## Anti-FLAG pull-downs of GAPDH versus GFP from human HEK293T cells expressing the ISGylation machinery

ISG15 is an interferon-induced ubiquitin-like protein that is attached to lysines of target proteins by an E1 (UBA7), an E2 (UBE2L6) and an E3 (HERC5). HEK293T cells were transfected with these three enzymes and HA-tagged wild-type ISG15, together with either FLAG-tagged GAPDH or FLAG-tagged GFP as a control bait. Anti-FLAG beads captured each bait with bound or covalently attached proteins, which were digested on the beads and measured by mass spectrometry. GAPDH is the glycolytic enzyme that converts glyceraldehyde-3-phosphate to 1,3-bisphosphoglycerate.

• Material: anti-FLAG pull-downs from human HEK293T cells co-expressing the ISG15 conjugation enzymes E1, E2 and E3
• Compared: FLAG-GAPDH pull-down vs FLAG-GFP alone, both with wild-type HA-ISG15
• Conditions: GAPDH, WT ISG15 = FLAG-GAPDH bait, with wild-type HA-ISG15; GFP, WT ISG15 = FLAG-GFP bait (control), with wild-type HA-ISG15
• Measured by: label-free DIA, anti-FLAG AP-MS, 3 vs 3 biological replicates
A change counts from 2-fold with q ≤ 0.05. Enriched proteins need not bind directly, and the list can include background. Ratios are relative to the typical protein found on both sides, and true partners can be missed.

Of 1608 proteins compared, 15 were enriched.

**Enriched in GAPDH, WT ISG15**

| Gene | Protein | Fold change | Consistent replicates |
| --- | --- | --- | --- |
| GAPDH | Glyceraldehyde-3-phosphate dehydrogenase | 570-fold | 3/3 |
| ISG15 | Ubiquitin-like protein ISG15 | 10-fold | 3/3 |
| SET | Protein SET | 4.5-fold | 3/3 |
| ACADM | Medium-chain specific acyl-CoA dehydrogenase, mitochondrial | 3.3-fold | 2/2 |
| TUBA4B | Tubulin-like protein alpha-4B | 3.2-fold | 3/3 |
| PRKCSH | Glucosidase 2 subunit beta | 3.2-fold | 3/3 |
| DCXR | L-xylulose reductase | 3.1-fold | 2/2 |
| HSP90B1 | Endoplasmin | 3-fold | 3/3 |
| EPB41L2 | Band 4.1-like protein 2 | 2.8-fold | 3/3 |
| CCDC47 | PAT complex subunit CCDC47 | 2.5-fold | 3/3 |
| SATB2 | DNA-binding protein SATB2 | 2.5-fold | 3/3 |
| CCDC88C | Protein Daple | 2.4-fold | 3/3 |
| HSP90AB1 | Heat shock protein HSP 90-beta | 2.4-fold | 3/3 |
| CPVL | Probable serine carboxypeptidase CPVL | 2.1-fold | 3/3 |
| ESYT1 | Extended synaptotagmin-1 | 2.1-fold | 3/3 |

The bait GAPDH dominates the list, and ISG15 is also enriched, consistent with GAPDH being covalently ISGylated when conjugation-competent ISG15 is present. Several co-purifying proteins, such as SET, HSP90AB1 and the ER proteins PRKCSH and HSP90B1, may be general binders of overexpressed baits rather than specific GAPDH partners.